# Sus scrofa mitochondrial pyruvate carrier 1 (NP_001231793.1)

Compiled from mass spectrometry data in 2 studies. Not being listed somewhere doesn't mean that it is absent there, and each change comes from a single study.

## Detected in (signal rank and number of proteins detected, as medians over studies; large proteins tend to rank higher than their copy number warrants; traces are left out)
skeletal muscle (thigh) | no. 700 of 1700 (1 study)
heart | no. 1200 of 1700 (1 study)
skeletal muscle | no. 1300 of 2100 (1 study)